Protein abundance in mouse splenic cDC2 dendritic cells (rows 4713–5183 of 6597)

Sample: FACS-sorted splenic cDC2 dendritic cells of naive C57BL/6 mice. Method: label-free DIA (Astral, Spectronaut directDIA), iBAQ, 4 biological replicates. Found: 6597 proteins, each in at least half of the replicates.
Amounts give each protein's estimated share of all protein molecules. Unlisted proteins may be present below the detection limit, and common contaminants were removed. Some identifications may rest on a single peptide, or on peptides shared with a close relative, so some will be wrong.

Tubgcp4: 7.1 ppm; Rubcnl: 7.1 ppm; Ap5z1: 7.1 ppm; Aasdhppt: 7.1 ppm; Rbl2: 7.1 ppm; Osbpl5: 7.1 ppm; Mfsd1: 7 ppm; Abcb10: 7 ppm; Katna1: 7 ppm; Plpp3: 7 ppm; Erh: 7 ppm; Clic5: 7 ppm; Ebag9: 7 ppm; Ssx2ip: 7 ppm; Tmem260: 7 ppm; Polr3a: 7 ppm; Tfdp1: 7 ppm; Guf1: 7 ppm; Agpat2: 7 ppm, seen in 3 of 4; Rnf214: 7 ppm; Mmaa: 7 ppm.
Rnf126: 7 ppm; Ppp2r2d: 7 ppm; Ccdc174: 7 ppm; Pbx2: 7 ppm; Med14: 7 ppm; Tcf25: 7 ppm; Trappc14: 7 ppm; Neu1: 7 ppm; Shpk: 7 ppm; Ascc3: 7 ppm; Cd19: 7 ppm; Armh3: 7 ppm; Cars2: 6.9 ppm; Atp6v0a2: 6.9 ppm; Zc3h10: 6.9 ppm; Map3k20: 6.9 ppm; Ezh2: 6.9 ppm; Yaf2: 6.9 ppm; Ubash3a: 6.9 ppm; Tbc1d20: 6.9 ppm; Wrap53: 6.9 ppm.
Gla: 6.9 ppm; Bicra: 6.9 ppm; Tdrd7: 6.9 ppm; Slc35b1: 6.9 ppm; Rbm48: 6.8 ppm; Ndufv3: 6.8 ppm, seen in 2 of 4; Cacul1: 6.8 ppm; Igkv12-41: 6.8 ppm; Lsm10: 6.8 ppm, seen in 3 of 4; Ttf1: 6.8 ppm; St3gal1: 6.8 ppm; Snx11: 6.8 ppm; Dhps: 6.8 ppm; Phaf1: 6.8 ppm; Ddx59: 6.8 ppm; Dis3l: 6.8 ppm; Mindy2: 6.8 ppm; Usp11: 6.8 ppm; Akap12: 6.8 ppm; Fam98a: 6.7 ppm; Pacs2: 6.7 ppm.
Acbd6: 6.7 ppm; Ints2: 6.7 ppm; Prkd3: 6.7 ppm; Itgb2l: 6.7 ppm; Ig heavy chain V region 1B43 (P18532): 6.7 ppm; Taf2: 6.7 ppm; Timd4: 6.7 ppm; Kyat1: 6.7 ppm; Uqcrh: 6.7 ppm, seen in 3 of 4; H3c2: 6.7 ppm; Fbxo38: 6.7 ppm; Tex264: 6.6 ppm; Cxxc5: 6.6 ppm, seen in 3 of 4; Mrtfa: 6.6 ppm; Rab12: 6.6 ppm; Ccdc117: 6.6 ppm; Itih2: 6.6 ppm; Crtc1: 6.6 ppm; Map3k2: 6.6 ppm; Dolpp1: 6.6 ppm, seen in 3 of 4; Pgpep1: 6.6 ppm, seen in 3 of 4.
Pcmtd1: 6.6 ppm; Ap5b1: 6.6 ppm; Vtn: 6.6 ppm; Inppl1: 6.6 ppm; Lpcat4: 6.6 ppm; Bap1: 6.6 ppm; Tmed1: 6.5 ppm; Nckap1: 6.5 ppm; Galc: 6.5 ppm; Tinf2: 6.5 ppm; Rce1: 6.5 ppm; Erlec1: 6.5 ppm; Meak7: 6.5 ppm; Haspin: 6.5 ppm; Aurkb: 6.5 ppm; Agap3: 6.5 ppm; Appl2: 6.5 ppm, seen in 3 of 4; Aloxe3: 6.5 ppm; Tcn2: 6.5 ppm, seen in 3 of 4; Slc7a5: 6.5 ppm; Tapt1: 6.4 ppm.
B3galt6: 6.4 ppm; Nagpa: 6.4 ppm; Mettl13: 6.4 ppm; Rgl2: 6.4 ppm; Trim32: 6.4 ppm; Slc9a7: 6.4 ppm; Ddx3y: 6.4 ppm, seen in 3 of 4; Arl5a: 6.4 ppm; C9orf72: 6.4 ppm; Pip4p2: 6.4 ppm, seen in 3 of 4; Lacc1: 6.4 ppm; Fhit: 6.4 ppm; Mroh1: 6.4 ppm; Rasa2: 6.4 ppm; Cdt1: 6.4 ppm, seen in 3 of 4; Szt2: 6.4 ppm; Nsun5: 6.3 ppm; Eif2ak4: 6.3 ppm; Tns1: 6.3 ppm; mt-Nd2: 6.3 ppm; Susd2: 6.3 ppm.
Brd7: 6.3 ppm; Rad9a: 6.3 ppm; IGHG2: 6.3 ppm; Rit1: 6.3 ppm, seen in 3 of 4; Cd81: 6.3 ppm, seen in 3 of 4; Epm2aip1: 6.3 ppm; Rab37: 6.3 ppm; Sytl4: 6.3 ppm; Kat6a: 6.3 ppm; Znf524: 6.3 ppm; Ppm1d: 6.3 ppm; Nab1: 6.3 ppm, seen in 3 of 4; Tlk2: 6.3 ppm; Herpud1: 6.3 ppm; Nid1: 6.2 ppm; Wdr83: 6.2 ppm; Pag1: 6.2 ppm; Dusp11: 6.2 ppm; Slc31a1: 6.2 ppm, seen in 3 of 4; Cwf19l2: 6.2 ppm; Yod1: 6.2 ppm.
Lin37: 6.2 ppm; Btbd9: 6.2 ppm; Nab2: 6.2 ppm; Cyp2s1: 6.2 ppm; Relch: 6.2 ppm; Nom1: 6.2 ppm; Golim4: 6.2 ppm; Slc25a32: 6.2 ppm; Tbrg1: 6.2 ppm; Elp5: 6.2 ppm; Itgb6: 6.2 ppm; Slc16a3: 6.1 ppm; Kcmf1: 6.1 ppm; Ndufc2: 6.1 ppm; Stard3: 6.1 ppm; Rfxank: 6.1 ppm; Zbtb11: 6.1 ppm; Med11: 6.1 ppm; Arid2: 6.1 ppm; Carmil2: 6.1 ppm; Pik3r5: 6.1 ppm.
Kansl3: 6.1 ppm; P2rx7: 6.1 ppm, seen in 3 of 4; Coq8b: 6.1 ppm; Taok1: 6.1 ppm; Ogfod3: 6.1 ppm, seen in 3 of 4; Serpinb2: 6.1 ppm; Abcg1: 6.1 ppm; Clk3: 6 ppm; Slc35c1: 6 ppm; Bag4: 6 ppm; Kif11: 6 ppm; Slamf6: 6 ppm; Fyco1: 6 ppm; Hmg20b: 6 ppm; Fcho1: 6 ppm; Hsd17b7: 6 ppm; Mfn1: 6 ppm; Ptpro: 6 ppm; Itga1: 6 ppm, seen in 3 of 4; Irak3: 6 ppm; Tada2b: 6 ppm.
Zc3h3: 6 ppm; Csad: 6 ppm; Nt5dc3: 6 ppm, seen in 3 of 4; L3mbtl2: 6 ppm; Mlst8: 6 ppm; Uri1: 5.9 ppm; Trip4: 5.9 ppm; C1galt1: 5.9 ppm, seen in 3 of 4; Polr3b: 5.9 ppm; Smad3: 5.9 ppm; Slc9a1: 5.9 ppm; Siglec12: 5.9 ppm; Brk1: 5.9 ppm, seen in 3 of 4; Kdm1b: 5.9 ppm; Cenpu: 5.9 ppm; Eogt: 5.9 ppm; Cdc26: 5.9 ppm, seen in 2 of 4; Hsh2d: 5.9 ppm, seen in 3 of 4; Cd72: 5.9 ppm; Slc38a7: 5.9 ppm; Vps37c: 5.9 ppm.
Tmem35a: 5.9 ppm, seen in 3 of 4; Nedd9: 5.9 ppm; Yif1a: 5.8 ppm, seen in 3 of 4; Atxn1l: 5.8 ppm; Nol8: 5.8 ppm; Gatb: 5.8 ppm; Fundc1: 5.8 ppm, seen in 3 of 4; Ltv1: 5.8 ppm; Cenph: 5.8 ppm; Trmt10a: 5.8 ppm; Uvssa: 5.8 ppm; Gtf2h1: 5.8 ppm; Pcnt: 5.8 ppm; Rnf135: 5.8 ppm; Dus2: 5.8 ppm; Rab38: 5.8 ppm; Bbx: 5.8 ppm; Mapre3: 5.8 ppm; Emsy: 5.8 ppm; Parp12: 5.8 ppm; Prkce: 5.8 ppm, seen in 3 of 4.
Nhlrc3: 5.8 ppm; Lypla2: 5.8 ppm, seen in 3 of 4; Timmdc1: 5.7 ppm; Pop4: 5.7 ppm; Mkln1: 5.7 ppm; Pnpla8: 5.7 ppm; Nudt15: 5.7 ppm; Txndc15: 5.7 ppm; Inpp4b: 5.7 ppm; Dph2: 5.7 ppm; Elk4: 5.7 ppm; Haus5: 5.7 ppm; Prkcq: 5.7 ppm, seen in 3 of 4; Impact: 5.7 ppm, seen in 3 of 4; Orc5: 5.7 ppm; Rmnd1: 5.7 ppm; Ggt1: 5.7 ppm; Serpina1d: 5.7 ppm; Lrsam1: 5.7 ppm, seen in 3 of 4; Palm: 5.6 ppm; Arfip2: 5.6 ppm.
Ccr3: 5.6 ppm; Thap12: 5.6 ppm; Telo2: 5.6 ppm; Mdm1: 5.6 ppm; Dapl1: 5.6 ppm; Ppp1r3d: 5.6 ppm; Bmi1: 5.6 ppm; Sec61g: 5.6 ppm, seen in 2 of 4; Fcgr1: 5.6 ppm; Gemin2: 5.6 ppm; Rad17: 5.6 ppm; Mettl23: 5.6 ppm; Lrrc1: 5.6 ppm; Hmgcs2: 5.6 ppm; Elovl1: 5.6 ppm; Adh1: 5.6 ppm, seen in 2 of 4; Naip2: 5.6 ppm; Taok2: 5.6 ppm; Gsdme: 5.6 ppm; Rabepk: 5.6 ppm; Gtf2h3: 5.6 ppm, seen in 3 of 4.
Rpusd2: 5.6 ppm; Kif21b: 5.6 ppm; Slc30a5: 5.6 ppm; Mapk11: 5.5 ppm; Abcb8: 5.5 ppm; Nmnat3: 5.5 ppm; Mcm3ap: 5.5 ppm; Pbk: 5.5 ppm, seen in 3 of 4; Rcbtb2: 5.5 ppm; Dennd1a: 5.5 ppm, seen in 3 of 4; Dock9: 5.5 ppm; Irf7: 5.5 ppm; Zyg11b: 5.5 ppm; Pcmtd2: 5.5 ppm, seen in 3 of 4; Ifrd1: 5.5 ppm; Ramac: 5.5 ppm, seen in 2 of 4; Bet1: 5.5 ppm, seen in 2 of 4; St6gal1: 5.5 ppm, seen in 3 of 4; Msl2: 5.5 ppm; Glipr1: 5.5 ppm; Lamc1: 5.5 ppm.
Znf366: 5.5 ppm; Ube2b: 5.5 ppm, seen in 3 of 4; Creld1: 5.5 ppm, seen in 3 of 4; Ddb2: 5.5 ppm; Gps2: 5.4 ppm; Rbl1: 5.4 ppm; Ashwin (Q922M7): 5.4 ppm; Znrd2: 5.4 ppm, seen in 3 of 4; Bltp3b: 5.4 ppm; Tspyl1: 5.4 ppm; Emp3: 5.4 ppm, seen in 3 of 4; Jmjd1c: 5.4 ppm; Slco2b1: 5.4 ppm, seen in 3 of 4; Capn7: 5.4 ppm; Rabl3: 5.4 ppm; Cdk14: 5.4 ppm; Mif: 5.4 ppm, seen in 2 of 4; Morc2a: 5.4 ppm, seen in 3 of 4; Prmt9: 5.4 ppm, seen in 3 of 4; Thumpd2: 5.4 ppm; Prdm1: 5.4 ppm, seen in 3 of 4.
Rgs12: 5.4 ppm; Gorasp1: 5.4 ppm; Sdf2: 5.4 ppm; Brf1: 5.4 ppm; Sema4d: 5.3 ppm; Gdpd2: 5.3 ppm, seen in 3 of 4; Scamp4: 5.3 ppm, seen in 3 of 4; Ttc39b: 5.3 ppm; Tmem176b: 5.3 ppm, seen in 3 of 4; Igfbp7: 5.3 ppm, seen in 3 of 4; Gle1: 5.3 ppm; Dnph1: 5.3 ppm; Nsun6: 5.3 ppm, seen in 3 of 4; Scamp1: 5.3 ppm, seen in 3 of 4; Pcbd1: 5.3 ppm, seen in 2 of 4; Heca: 5.3 ppm, seen in 3 of 4; Syne2: 5.3 ppm; Ell: 5.3 ppm; Fam20b: 5.3 ppm, seen in 3 of 4; Lin9: 5.3 ppm; Mrtfb: 5.3 ppm.
Sharpin: 5.3 ppm; Golm1: 5.3 ppm; Klrd1: 5.3 ppm, seen in 3 of 4; Camk4: 5.3 ppm; Trub1: 5.3 ppm; Mgll: 5.3 ppm, seen in 3 of 4; Ptdss1: 5.3 ppm; Orc2: 5.2 ppm; Zc3h12a: 5.2 ppm; Snrpc: 5.2 ppm, seen in 3 of 4; Naprt: 5.2 ppm; Epdr1: 5.2 ppm, seen in 3 of 4; Ezh1: 5.2 ppm, seen in 3 of 4; Spin2c: 5.2 ppm; Axl: 5.2 ppm; Mrpl52: 5.2 ppm, seen in 3 of 4; Bcl7a: 5.2 ppm, seen in 2 of 4; Chchd1: 5.2 ppm, seen in 3 of 4; Apobec1: 5.2 ppm, seen in 3 of 4; B2m: 5.2 ppm; Epc1: 5.2 ppm.
Kat2a: 5.2 ppm, seen in 3 of 4; Pknox1: 5.2 ppm; Spg11: 5.2 ppm; Grpel2: 5.2 ppm; Klhl9: 5.2 ppm; Uncharacterized protein C3orf38 homolog (Q3TTL0): 5.2 ppm; Tmem205: 5.2 ppm; Cd151: 5.2 ppm, seen in 3 of 4; Sil1: 5.2 ppm; Birc3: 5.1 ppm; Nfxl1: 5.1 ppm; Abcc1: 5.1 ppm; Limk2: 5.1 ppm; Alg12: 5.1 ppm; Dnajc21: 5.1 ppm; Dym: 5.1 ppm; Ap4m1: 5.1 ppm; Tle5: 5.1 ppm; Gpn3: 5.1 ppm; Fahd1: 5.1 ppm; Gimap6: 5.1 ppm, seen in 2 of 4.
Adat1: 5.1 ppm; Aldh1a7: 5.1 ppm, seen in 3 of 4; Evpl: 5.1 ppm; Fxyd5: 5.1 ppm, seen in 3 of 4; Tbc1d23: 5.1 ppm, seen in 3 of 4; Pusl1: 5.1 ppm; Irf1: 5.1 ppm; Coch: 5 ppm; Smg5: 5 ppm, seen in 3 of 4; Mettl9: 5 ppm; Ig kappa chain V-II region 7S34.1 (P01630): 5 ppm, seen in 3 of 4; Syne1: 5 ppm; Mblac2: 5 ppm; Secisbp2: 5 ppm; Mertk: 5 ppm, seen in 3 of 4; Mtrf1l: 5 ppm; Ap5m1: 5 ppm; Edem3: 5 ppm; Foxo1: 5 ppm; Tgfbrap1: 5 ppm; Gigyf1: 5 ppm.
Spata13: 5 ppm, seen in 3 of 4; Col1a2: 5 ppm; Tmem104: 5 ppm; Zeb2: 5 ppm; Clcn7: 5 ppm, seen in 3 of 4; Chst12: 5 ppm, seen in 3 of 4; Kctd5: 5 ppm; Ces1c: 5 ppm, seen in 3 of 4; Kptn: 5 ppm; Sinhcaf: 5 ppm, seen in 3 of 4; Lyst: 5 ppm; Rnaseh1: 4.9 ppm; Ing3: 4.9 ppm; Tspan31: 4.9 ppm, seen in 3 of 4; Nr1h2: 4.9 ppm; Tmf1: 4.9 ppm; Alg3: 4.9 ppm; Decr2: 4.9 ppm; Mrpl17: 4.9 ppm, seen in 3 of 4; Spryd7: 4.9 ppm; Mindy3: 4.9 ppm, seen in 3 of 4.
Idnk: 4.9 ppm, seen in 3 of 4; Hlcs: 4.8 ppm, seen in 3 of 4; Slc7a8: 4.8 ppm; Usp6nl: 4.8 ppm; Wls: 4.8 ppm; Hint3: 4.8 ppm; Slc46a3: 4.8 ppm, seen in 3 of 4; Fam104a: 4.8 ppm; Dhrs13: 4.8 ppm; Gpat4: 4.8 ppm; Marveld1: 4.8 ppm; Ig heavy chain V region 5-84 (P18525): 4.8 ppm; Dipk2a: 4.8 ppm; Tmed6: 4.8 ppm, seen in 2 of 4; Haus7: 4.8 ppm; Ecm1: 4.8 ppm; Dicer1: 4.8 ppm; Lamb2: 4.8 ppm, seen in 3 of 4; Exoc6b: 4.7 ppm; Upf3a: 4.7 ppm; Cuzd1: 4.7 ppm.
Kif2c: 4.7 ppm; Deptor: 4.7 ppm, seen in 3 of 4; Snx21: 4.7 ppm; Chaf1b: 4.7 ppm; Znf652: 4.7 ppm; Setdb2: 4.7 ppm; Selplg: 4.7 ppm; Fn1: 4.7 ppm; Prf1: 4.7 ppm, seen in 3 of 4; Dmxl1: 4.7 ppm; Kxd1: 4.7 ppm, seen in 3 of 4; Nfx1: 4.7 ppm; Ndufaf6: 4.7 ppm, seen in 3 of 4; Me1: 4.7 ppm; Tbc1d25: 4.7 ppm; Vma12: 4.7 ppm, seen in 3 of 4; Rabggtb: 4.7 ppm, seen in 3 of 4; Mical3: 4.7 ppm; Cradd: 4.7 ppm; Spen: 4.7 ppm; Mapk8: 4.7 ppm.
Mob3b: 4.7 ppm; Isca1: 4.7 ppm, seen in 3 of 4; Polr3d: 4.7 ppm; Hpse: 4.7 ppm; St3gal4: 4.6 ppm; Phc3: 4.6 ppm; Nat9: 4.6 ppm, seen in 3 of 4; Srf: 4.6 ppm, seen in 3 of 4; Slc27a1: 4.6 ppm.